Cdca7l – Cell division cycle-associated 7-like protein, Mus musculus

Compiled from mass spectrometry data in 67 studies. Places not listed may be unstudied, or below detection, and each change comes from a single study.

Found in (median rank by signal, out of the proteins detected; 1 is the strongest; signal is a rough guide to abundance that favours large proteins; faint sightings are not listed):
- cortical GFP-negative cells  no. 790 of 3200 (1 study)
- induced regulatory T cells  no. 1000 of 3800 (1 study)
- activated CD4+ T cells  no. 1800 of 4600 (2 studies, 1300 to 2300)
- preCFU-E bone marrow progenitors  no. 1900 of 4400 (1 study)
- Th2 cells  no. 2700 of 7200 (1 study)
- naive CD4+ T cells  no. 2100 of 4200 (2 studies, 1600 to 2600)
- thymus  no. 2900 of 8000 (1 study)
- gastruloids  no. 2400 of 5500 (1 study)
- immortalized bone marrow-derived macrophages  no. 2300 of 5100 (1 study)
- preMegE bone marrow progenitors  no. 2200 of 4200 (1 study)
- retinal progenitor cells  no. 2300 of 4700 (1 study)
- embryo  no. 2700 of 5700 (1 study)
- CD4+ T cells  no. 3000 of 7100 (5 studies, 2200 to 4800)
- lymph node T cells  no. 3200 of 7000 (1 study)
- embryonic stem cells  no. 3000 of 5900 (4 studies, 2300 to 3800)
- T cells  no. 3200 of 6800 (2 studies, 2400 to 3900)
- blood progenitor cells  no. 3500 of 8300 (1 study)
- head  no. 3200 of 5800 (1 study)
- neural stem cells  no. 3500 of 6500 (2 studies, 2800 to 4200)
- cytotoxic T cells  no. 3500 of 6400 (4 studies, 3000 to 3800)
- hematopoietic progenitor cells  no. 3600 of 6600 (1 study)
- E0771 cells  no. 3700 of 6000 (1 study)
- bone marrow inflammatory monocytes  no. 4000 of 6700 (1 study)
- anterior presomitic mesoderm  no. 4300 of 7500 (1 study)
- CD8+ T cells  no. 4200 of 7100 (7 studies, 2500 to 5400)
- BV-2 cells  no. 3900 of 6100 (2 studies, 3900 to 4000)
- posterior presomitic mesoderm  no. 4300 of 7400 (1 study)
- γδT17 cells  no. 4000 of 6100 (1 study)
- B cells  no. 4500 of 7500 (1 study)
- NIH-3T3 cells  no. 4300 of 6800 (1 study)
- MH22a cells  no. 4200 of 6300 (1 study)
- somites  no. 4600 of 7500 (1 study)
- pluripotent stem cells  no. 4700 of 7000 (1 study)
- testis  no. 5300 of 8600 (1 study)
- IMG microglial cells  no. 5100 of 7700 (2 studies, 4500 to 5700)
- ovary  no. 5500 of 7900 (1 study)

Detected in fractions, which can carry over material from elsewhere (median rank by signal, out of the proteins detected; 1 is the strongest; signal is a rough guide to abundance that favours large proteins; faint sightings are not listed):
- C2C12 cells, nucleus  no. 1300 of 5800 (1 study)

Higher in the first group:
- activated vs naive — primary B cells from mouse lymph nodes — quantified only in Activated control (n=3)
- LPS and IL-4 (24 h) vs naive — CD19+ B cells sorted from lymph nodes of adult C57BL/6 mice — quantified only in LPS + IL-4 (n=3)
- CD3/CD28 stimulation for 48 h vs not stimulated, Foxk1 knockout — CD8+ T cells from wild-type mice — 1.7-fold (n=4)
- DSS colitis day 10 vs healthy — decellularized extracellular matrix of colon from mice — 2-fold (n=5)
- Clpp knockout vs control, both with non-targeting siRNA — immortalized mouse embryonic fibroblasts — quantified only in CLPP KO (n=3)
- 24 h of epiblast-like cell induction vs untreated — mouse embryonic stem cells (E14TG2a) differentiated towards epiblast-like cells — 2-fold (n=4)
- 72 h of epiblast-like cell induction vs untreated — mouse embryonic stem cells (E14TG2a) differentiated towards epiblast-like cells — 2.7-fold (n=4)
- 96 h vs 0 h — mouse embryonic stem cell-derived gastruloids — 1.8-fold (n=3)
- 120 h vs 0 h — mouse embryonic stem cell-derived gastruloids — 1.8-fold (n=3)
- 72 h vs 0 h — mouse embryonic stem cell-derived gastruloids — 1.6-fold (n=3)
- Ndufs4 knockout vs non-targeting control — allograft tumors of mouse melanoma cells grown in C57BL/6 mice — 1.7-fold (n=4)

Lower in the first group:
- TLR9 ligand added vs none, in wild-type B cells stimulated with anti-IgM and anti-CD40 — splenic CD23+ B cells from mice, purified and stimulated in vitro — 1.3-fold (n=4)
- TLR9 ligand added vs none, in Rock1 knockout B cells stimulated with anti-IgM and anti-CD40 — splenic CD23+ B cells from mice, purified and stimulated in vitro — 1.3-fold (n=4)
- FOXK1 overexpression vs empty vector, both activated with CD3/CD28 for 24 h — primary CD4+ T cells from mice transduced with a Foxk1 vector vs primary CD4+ T cells from mice transduced with an empty vector — 1.5-fold (n=4)
- CD3/CD28 activation for 48 h vs non-stimulated, empty vector — primary CD4+ T cells from mice transduced with an empty vector — 1.6-fold (n=4)
- C. rodentium-attached vs non-attached cells, wild-type infection at 6 dpi — EpCAM+ colonic epithelial cells sorted from distal colon of C57BL/6 mice — 2.7-fold (n=3)
- Lonp1 siRNA knockdown vs non-targeting siRNA, both in Clpp knockout cells — immortalized mouse embryonic fibroblasts — quantified only in CLPP KO (n=3)
- LPS (24 h) vs untreated, in wild type cells — immortalized adult-derived mouse microglial (IMG) cells — 1.8-fold (n=3)
- poly(I:C) (10 µg/ml, 24 h) vs untrained — macrophages differentiated in culture from mouse Hoxb8 progenitors with M-CSF — 3-fold (n=4)
- osmotic stress (sucrose 450 mosm/L, 24 h) vs control medium, both mock transfected — mouse embryonic fibroblast (MEF) cells — 2.3-fold (n=5)
- CpG vs mock — MutuDC dendritic cell line from mouse — quantified only in mock (n=3)
- zygotene vs leptotene spermatocytes — sorted male germ cells from mouse testis — 1.9-fold (n=3)
- IL-1β and IL-23 (psoriatic) vs IL-7 alone (homeostatic) — in vitro-expanded IL-17-producing γδ T cells from mouse lymph nodes — 1.7-fold (n=12)

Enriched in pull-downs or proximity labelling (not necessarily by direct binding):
- H3K9me3-targeted ProtA-Turbo vs IgG-targeted control, in Suv39h wild-type cells — streptavidin pull-downs after antibody-targeted ProtA-Turbo biotinylation in mouse embryonic stem cells — 2.6-fold (n=2)

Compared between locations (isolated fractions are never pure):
- GFP-positive interneurons vs GFP-negative cells, both from sham mice — Mus musculus — 1.8-fold higher (n=6)
- nucleus vs whole cell input — mouse neural stem cells — 1.9-fold higher (n=4)

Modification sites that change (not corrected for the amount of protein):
- S135 phosphorylation (Q922M5): 72 h of epiblast-like cell induction vs untreated — mouse embryonic stem cells (E14TG2a) differentiated towards epiblast-like cells — 5.4-fold higher (n=4)
- S136 phosphorylation (Q922M5): EPO vs untreated, wild-type JAK2 — mouse Ba/F3 pro-B cells expressing JAK2 — 3.6-fold higher (n=4)
- S136 phosphorylation (Q922M5): ruxolitinib and EPO vs EPO alone, wild-type JAK2 — mouse Ba/F3 pro-B cells expressing JAK2 — 2.1-fold lower (n=4)
- S136 phosphorylation (Q922M5): HBSS starvation (1 h) vs fed DMEM, in ULK1-re-expressing cells — ULK1/ULK2 double knockout mouse embryonic fibroblasts — 1.9-fold lower (n=5)
- S136 phosphorylation (Q922M5): 72 h of epiblast-like cell induction vs untreated — mouse embryonic stem cells (E14TG2a) differentiated towards epiblast-like cells — 5.4-fold higher (n=4)
- S136 phosphorylation (Q922M5): day 3 vs day 1 after plating, Erk1 R84H — mouse NIH3T3 cell clones stably expressing human Erk1 — 3.2-fold lower (n=3)
- S136 phosphorylation (Q922M5): BVD-523 vs no inhibitor, Erk1 R84S, day 3 — mouse NIH3T3 cell clones stably expressing human Erk1 — 2.6-fold lower (n=3)
- S185 phosphorylation (Q922M5): HBSS starvation (1 h) vs fed DMEM, in ULK1-re-expressing cells — ULK1/ULK2 double knockout mouse embryonic fibroblasts — 1.6-fold lower (n=5)
- S249 phosphorylation (Q922M5): day 3 vs day 1 after plating, wild-type Erk1 — mouse NIH3T3 cell clones stably expressing human Erk1 — 3.3-fold lower (n=3)
- T153 phosphorylation (Q922M5): day 3 vs day 1 after plating, Erk1 R84H — mouse NIH3T3 cell clones stably expressing human Erk1 — 1.8-fold lower (n=3)
- T153 phosphorylation (Q922M5): Fgfr2 lacking exon 18 overexpression vs GFP — mouse NMuMG mammary epithelial cells stably expressing the indicated construct — quantified only in Fgfr2-dE18 (n=4)